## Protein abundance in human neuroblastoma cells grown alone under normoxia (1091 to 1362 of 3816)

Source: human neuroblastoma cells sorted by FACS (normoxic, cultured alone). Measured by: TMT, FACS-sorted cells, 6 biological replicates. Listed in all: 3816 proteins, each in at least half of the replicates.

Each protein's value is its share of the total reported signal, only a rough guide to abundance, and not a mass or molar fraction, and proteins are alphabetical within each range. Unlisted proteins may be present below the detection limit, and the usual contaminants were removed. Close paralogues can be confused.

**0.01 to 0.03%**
gene name	accession	description
AAMDC	Q9H7C9	Mth938 domain-containing protein
AASDHPPT	Q9NRN7	L-aminoadipate-semialdehyde dehydrogenase-phosphopantetheinyl transferase
ADD1	P35611	Alpha-adducin
ADNP	Q9H2P0	Activity-dependent neuroprotector homeobox protein
ADSL	P30566	Adenylosuccinate lyase
AHCYL1	O43865	S-adenosylhomocysteine hydrolase-like protein 1
AIMP2	Q13155	Aminoacyl tRNA synthase complex-interacting multifunctional protein 2
AK2	P54819	Adenylate kinase 2, mitochondrial
AK3	Q9UIJ7	GTP:AMP phosphotransferase AK3, mitochondrial
ANP32E	Q9BTT0	Acidic leucine-rich nuclear phosphoprotein 32 family member E
AP2A2	O94973	AP-2 complex subunit alpha-2
AP3D1	O14617	AP-3 complex subunit delta-1
AQR	O60306	RNA helicase aquarius
ARPC3	O15145	Actin-related protein 2/3 complex subunit 3
ATP5F1D	P30049	ATP synthase F(1) complex subunit delta, mitochondrial
ATP5PO	P48047	ATP synthase peripheral stalk subunit OSCP, mitochondrial
ATP6V1C1	P21283	V-type proton ATPase subunit C 1
BPNT1	O95861	3'(2'),5'-bisphosphate nucleotidase 1
BRD4	O60885	Bromodomain-containing protein 4
BTF3L4	Q96K17	Transcription factor BTF3 homolog 4
BYSL	Q13895	Bystin
CADM1	Q9BY67	Cell adhesion molecule 1
CAPNS1	P04632	Calpain small subunit 1
CARM1	Q86X55	Histone-arginine methyltransferase CARM1
CARS1	P49589	Cysteine--tRNA ligase, cytoplasmic
CCDC124	Q96CT7	Coiled-coil domain-containing protein 124
CDK11B	P21127	Cyclin-dependent kinase 11B
CELF1	Q92879	CUGBP Elav-like family member 1
CENPV	Q7Z7K6	Centromere protein V
CEP44	Q9C0F1	Centrosomal protein of 44 kDa
CHMP4B	Q9H444	Charged multivesicular body protein 4b
CLASP1	Q7Z460	CLIP-associating protein 1
CLTB	P09497	Clathrin light chain B
CMSS1	Q9BQ75	Protein CMSS1
CNDP2	Q96KP4	Cytosolic non-specific dipeptidase
CNRIP1	Q96F85	CB1 cannabinoid receptor-interacting protein 1
COLGALT1	Q8NBJ5	Procollagen galactosyltransferase 1
COPS4	Q9BT78	COP9 signalosome complex subunit 4
COPS8	Q99627	COP9 signalosome complex subunit 8
CORO1B	Q9BR76	Coronin-1B
COX17	Q14061	Cytochrome c oxidase copper chaperone
COX5A	P20674	Cytochrome c oxidase subunit 5A, mitochondrial
COX5B	P10606	Cytochrome c oxidase subunit 5B, mitochondrial
CPNE1	Q99829	Copine-1
CPNE3	O75131	Copine-3
CPSF1	Q10570	Cleavage and polyadenylation specificity factor subunit 1
CPSF3	Q9UKF6	Cleavage and polyadenylation specificity factor subunit 3
CPSF6	Q16630	Cleavage and polyadenylation specificity factor subunit 6
CRIP1	P50238	Cysteine-rich protein 1
CRNKL1	Q9BZJ0	Crooked neck-like protein 1
CSNK2B	P67870	Casein kinase II subunit beta
CUL1	Q13616	Cullin-1
CUL3	Q13618	Cullin-3
CYFIP1	Q7L576	Cytoplasmic FMR1-interacting protein 1
DAZAP1	Q96EP5	DAZ-associated protein 1
DCAF7	P61962	DDB1- and CUL4-associated factor 7
DCK	P27707	Deoxycytidine kinase
DCTN3	O75935	Dynactin subunit 3
DDC	P20711	Aromatic-L-amino-acid decarboxylase
DENR	O43583	Density-regulated protein
DHCR7	Q9UBM7	7-dehydrocholesterol reductase
DHFR	P00374	Dihydrofolate reductase
DIABLO	Q9NR28	Diablo IAP-binding mitochondrial protein
DNAJB11	Q9UBS4	DnaJ homolog subfamily B member 11
DNAJC11	Q9NVH1	DnaJ homolog subfamily C member 11
DYNC1I2	Q13409	Cytoplasmic dynein 1 intermediate chain 2
ECPAS	Q5VYK3	Proteasome adapter and scaffold protein ECM29
EDC4	Q6P2E9	Enhancer of mRNA-decapping protein 4
EIF2B1	Q14232	Translation initiation factor eIF2B subunit alpha
EIF6	P56537	Eukaryotic translation initiation factor 6
ELMO1	Q92556	Engulfment and cell motility protein 1
EMG1	Q92979	Ribosomal RNA small subunit methyltransferase NEP1
EPB41	P11171	Protein 4.1
ERO1A	Q96HE7	ERO1-like protein alpha
EXOSC10	Q01780	Exosome complex component 10
FAF2	Q96CS3	FAS-associated factor 2
FAM120A	Q9NZB2	Constitutive coactivator of PPAR-gamma-like protein 1
FAM162A	Q96A26	Protein FAM162A
FDFT1	P37268	Squalene synthase
FDPS	P14324	Farnesyl pyrophosphate synthase
FTO	Q9C0B1	Alpha-ketoglutarate-dependent dioxygenase FTO
FTSJ3	Q8IY81	pre-rRNA 2'-O-ribose RNA methyltransferase FTSJ3
GABARAPL2	P60520	Gamma-aminobutyric acid receptor-associated protein-like 2
GATAD2B	Q8WXI9	Transcriptional repressor p66-beta
GBE1	Q04446	1,4-alpha-glucan-branching enzyme
GCLM	P48507	Glutamate--cysteine ligase regulatory subunit
GDAP1	Q8TB36	Ganglioside-induced differentiation-associated protein 1
GLG1	Q92896	Golgi apparatus protein 1
GLS	O94925	Glutaminase kidney isoform, mitochondrial
GMFB	P60983	Glia maturation factor beta
GNAS	P63092	Guanine nucleotide-binding protein G(s) subunit alpha isoforms short
GNB1	P62873	Guanine nucleotide-binding protein G(I)/G(S)/G(T) subunit beta-1
GOT1	P17174	Aspartate aminotransferase, cytoplasmic
GPS1	Q13098	COP9 signalosome complex subunit 1
GRSF1	Q12849	G-rich sequence factor 1
GTF3C2	Q8WUA4	General transcription factor 3C polypeptide 2
H1-4	P10412	Histone H1.4
HBS1L	Q9Y450	HBS1-like protein
HDHD5	Q9BXW7	Haloacid dehalogenase-like hydrolase domain-containing 5
HM13	Q8TCT9	Signal peptide peptidase
HMOX2	P30519	Heme oxygenase 2
HNRNPUL1	Q9BUJ2	Heterogeneous nuclear ribonucleoprotein U-like protein 1
HSD17B12	Q53GQ0	Very-long-chain 3-oxoacyl-CoA reductase
HTATSF1	O43719	17S U2 SnRNP complex component HTATSF1
IDE	P14735	Insulin-degrading enzyme
IMPDH1	P20839	Inosine-5'-monophosphate dehydrogenase 1
ITGB1	P05556	Integrin beta-1
KDM1A	O60341	Lysine-specific histone demethylase 1A
KIF2A	O00139	Kinesin-like protein KIF2A
KYAT3	Q6YP21	Kynurenine--oxoglutarate transaminase 3
LAMC1	P11047	Laminin subunit gamma-1
LETM1	O95202	Mitochondrial proton/calcium exchanger protein
LIG3	P49916	DNA ligase 3
LIMCH1	Q9UPQ0	LIM and calponin homology domains-containing protein 1
LNPK	Q9C0E8	Endoplasmic reticulum junction formation protein lunapark
LSM14A	Q8ND56	Protein LSM14 homolog A
LUC7L	Q9NQ29	Putative RNA-binding protein Luc7-like 1
LUC7L3	O95232	Luc7-like protein 3
LYN	P07948	Tyrosine-protein kinase Lyn
LYPLA1	O75608	Acyl-protein thioesterase 1
MAGOHB	Q96A72	Protein mago nashi homolog 2
MANF	P55145	Mesencephalic astrocyte-derived neurotrophic factor
MAP2K1	Q02750	Dual specificity mitogen-activated protein kinase kinase 1
MBD3	O95983	Methyl-CpG-binding domain protein 3
MCRIP1	C9JLW8	Mapk-regulated corepressor-interacting protein 1
MCTS1	Q9ULC4	Malignant T-cell-amplified sequence 1
MDN1	Q9NU22	Midasin
MFAP1	P55081	Microfibrillar-associated protein 1
MIX23	Q4VC31	Protein MIX23
MLEC	Q14165	Malectin
MRPL39	Q9NYK5	Large ribosomal subunit protein mL39
MSI2	Q96DH6	RNA-binding protein Musashi homolog 2
MTA1	Q13330	Metastasis-associated protein MTA1
MTX1	Q13505	Metaxin-1
MYEF2	Q9P2K5	Myelin expression factor 2
NAA10	P41227	N-alpha-acetyltransferase 10
NAE1	Q13564	NEDD8-activating enzyme E1 regulatory subunit
NAXE	Q8NCW5	NAD(P)H-hydrate epimerase
NCBP1	Q09161	Nuclear cap-binding protein subunit 1
NDUFAF2	Q8N183	NADH dehydrogenase [ubiquinone] 1 alpha subcomplex assembly factor 2
NDUFB10	O96000	NADH dehydrogenase [ubiquinone] 1 beta subcomplex subunit 10
NEFL	P07196	Neurofilament light polypeptide
NHERF1	O14745	Na(+)/H(+) exchange regulatory cofactor NHE-RF1
NME1	P15531	Nucleoside diphosphate kinase A
NOL11	Q9H8H0	Nucleolar protein 11
NOL6	Q9H6R4	Nucleolar protein 6
NSFL1C	Q9UNZ2	NSFL1 cofactor p47
NUDT1	P36639	Oxidized purine nucleoside triphosphate hydrolase
NUDT11/NUDT10	Q96G61	Diphosphoinositol polyphosphate phosphohydrolase 3-beta
NUP160	Q12769	Nuclear pore complex protein Nup160
NUP98	P52948	Nuclear pore complex protein Nup98-Nup96
NUTF2	P61970	Nuclear transport factor 2
NXF1	Q9UBU9	Nuclear RNA export factor 1
OXCT1	P55809	Succinyl-CoA:3-ketoacid coenzyme A transferase 1, mitochondrial
P4HA1	P13674	Prolyl 4-hydroxylase subunit alpha-1
PABPN1/BCL2L2	Q86U42	Polyadenylate-binding protein 2
PCK2	Q16822	Phosphoenolpyruvate carboxykinase [GTP], mitochondrial
PCM1	Q15154	Pericentriolar material 1 protein
PDCD6	O75340	Programmed cell death protein 6
PFDN1	O60925	Prefoldin subunit 1
PFN2	P35080	Profilin-2
PGLS	O95336	6-phosphogluconolactonase
PGM3	O95394	Phosphoacetylglucosamine mutase
PGRMC2	O15173	Membrane-associated progesterone receptor component 2
PHOX2A	O14813	Paired mesoderm homeobox protein 2A
PLAA	Q9Y263	Phospholipase A-2-activating protein
PLCG1	P19174	1-phosphatidylinositol 4,5-bisphosphate phosphodiesterase gamma-1
PLIN2	Q99541	Perilipin-2
PLOD1	Q02809	Procollagen-lysine,2-oxoglutarate 5-dioxygenase 1
PLOD3	O60568	Multifunctional procollagen lysine hydroxylase and glycosyltransferase LH3
PNPT1	Q8TCS8	Polyribonucleotide nucleotidyltransferase 1, mitochondrial
POGZ	Q7Z3K3	Pogo transposable element with ZNF domain
POLR2A	P24928	DNA-directed RNA polymerase II subunit RPB1
POLR2B	P30876	DNA-directed RNA polymerase II subunit RPB2
POLR2E	P19388	DNA-directed RNA polymerases I, II, and III subunit RPABC1
POLR2H	P52434	DNA-directed RNA polymerases I, II, and III subunit RPABC3
PPAT	Q06203	Amidophosphoribosyltransferase
PPID	Q08752	Peptidyl-prolyl cis-trans isomerase D
PPIL1	Q9Y3C6	Peptidyl-prolyl cis-trans isomerase-like 1
PPIL3	Q9H2H8	Peptidyl-prolyl cis-trans isomerase-like 3
PPP1R2/PPP1R2B	P41236	Protein phosphatase inhibitor 2
PPP2CA	P67775	Serine/threonine-protein phosphatase 2A catalytic subunit alpha isoform
PPP2R1B	P30154	Serine/threonine-protein phosphatase 2A 65 kDa regulatory subunit A beta isoform
PREPL	Q4J6C6	Prolyl endopeptidase-like
PRPF4	O43172	U4/U6 small nuclear ribonucleoprotein Prp4
PRPS1/PRPS1L1	P60891	Ribose-phosphate pyrophosphokinase 1
PRRC2A	P48634	Protein PRRC2A
PSMA6	P60900	Proteasome subunit alpha type-6
PSMD14	O00487	26S proteasome non-ATPase regulatory subunit 14
PSME4	Q14997	Proteasome activator complex subunit 4
PTMS	P20962	Parathymosin
PTPN1	P18031	Tyrosine-protein phosphatase non-receptor type 1
PUM3	Q15397	Pumilio homolog 3
PUS7	Q96PZ0	Pseudouridylate synthase 7 homolog
PWP2	Q15269	Periodic tryptophan protein 2 homolog
RAD21	O60216	Double-strand-break repair protein rad21 homolog
RAD23A	P54725	UV excision repair protein RAD23 homolog A
RBBP7	Q16576	Histone-binding protein RBBP7
REXO2	Q9Y3B8	Oligoribonuclease, mitochondrial
RFC2	P35250	Replication factor C subunit 2
RFC5	P40937	Replication factor C subunit 5
RNF214	Q8ND24	RING finger protein 214
RNPS1	Q15287	RNA-binding protein with serine-rich domain 1
RPA2	P15927	Replication protein A 32 kDa subunit
RPA3	P35244	Replication protein A 14 kDa subunit
RPRD1B	Q9NQG5	Regulation of nuclear pre-mRNA domain-containing protein 1B
RPRD2	Q5VT52	Regulation of nuclear pre-mRNA domain-containing protein 2
RPS15	P62841	Small ribosomal subunit protein uS19
RRBP1	Q9P2E9	Ribosome-binding protein 1
RTRAF	Q9Y224	RNA transcription, translation and transport factor protein
SAE1	Q9UBE0	SUMO-activating enzyme subunit 1
SCP2	P22307	Sterol carrier protein 2
SEC22B	O75396	Vesicle-trafficking protein SEC22b
SEC23IP	Q9Y6Y8	SEC23-interacting protein
SEC24C	P53992	Protein transport protein Sec24C
SEH1L	Q96EE3	Nucleoporin SEH1
SF3A2	Q15428	Splicing factor 3A subunit 2
SFN	P31947	14-3-3 protein sigma
SFXN1	Q9H9B4	Sideroflexin-1
SGTA	O43765	Small glutamine-rich tetratricopeptide repeat-containing protein alpha
SLC4A1AP	Q9BWU0	Kanadaptin
SLTM	Q9NWH9	SAFB-like transcription modulator
SMNDC1	O75940	Survival of motor neuron-related-splicing factor 30
SNX3	O60493	Sorting nexin-3
SNX6	Q9UNH7	Sorting nexin-6
SPCS3	P61009	Signal peptidase complex subunit 3
SRI	P30626	Sorcin
SRPRA	P08240	Signal recognition particle receptor subunit alpha
SRRM1	Q8IYB3	Serine/arginine repetitive matrix protein 1
SRSF10	O75494	Serine/arginine-rich splicing factor 10
SRSF5	Q13243	Serine/arginine-rich splicing factor 5
SSR4	P51571	Translocon-associated protein subunit delta
STAT1	P42224	Signal transducer and activator of transcription 1-alpha/beta
STAT3	P40763	Signal transducer and activator of transcription 3
STK24	Q9Y6E0	Serine/threonine-protein kinase 24
SUCLG2	Q96I99	Succinate--CoA ligase [GDP-forming] subunit beta, mitochondrial
SYNM	O15061	Synemin
TARDBP	Q13148	TAR DNA-binding protein 43
TCAF1	Q9Y4C2	TRPM8 channel-associated factor 1
THOP1	P52888	Thimet oligopeptidase
TIAL1	Q01085	Nucleolysin TIAR
TIMM9	Q9Y5J7	Mitochondrial import inner membrane translocase subunit Tim9
TIPRL	O75663	TIP41-like protein
TJP2	Q9UDY2	Tight junction protein 2
TMOD1	P28289	Tropomodulin-1
TOR1AIP1	Q5JTV8	Torsin-1A-interacting protein 1
TPD52	P55327	Tumor protein D52
TPD52L2	O43399	Tumor protein D54
TRIM67	Q6ZTA4	Tripartite motif-containing protein 67
TSNAX	Q99598	Translin-associated protein X
TSPO	P30536	Translocator protein
TUBA1B	P68363	Tubulin alpha-1B chain
TUBG1/TUBG2	P23258	Tubulin gamma-1 chain
TXLNA	P40222	Alpha-taxilin
UBA3	Q8TBC4	NEDD8-activating enzyme E1 catalytic subunit
UBE2K	P61086	Ubiquitin-conjugating enzyme E2 K
UQCRB	P14927	Cytochrome b-c1 complex subunit 7
USP39	Q53GS9	Ubiquitin carboxyl-terminal hydrolase 39
UTP20	O75691	Small subunit processome component 20 homolog
VAPB	O95292	Vesicle-associated membrane protein-associated protein B/C
VPS26B	Q4G0F5	Vacuolar protein sorting-associated protein 26B
WDR18	Q9BV38	WD repeat-containing protein 18
WDR36	Q8NI36	WD repeat-containing protein 36
WDR5	P61964	WD repeat-containing protein 5
WDR77	Q9BQA1	Methylosome protein WDR77
XPNPEP1	Q9NQW7	Xaa-Pro aminopeptidase 1
YLPM1	P49750	YLP motif-containing protein 1
YTHDF3	Q7Z739	YTH domain-containing family protein 3
ZC3H15	Q8WU90	Zinc finger CCCH domain-containing protein 15
ZC3H18	Q86VM9	Zinc finger CCCH domain-containing protein 18
ZMPSTE24	O75844	CAAX prenyl protease 1 homolog
ZNF512	Q96ME7	Zinc finger protein 512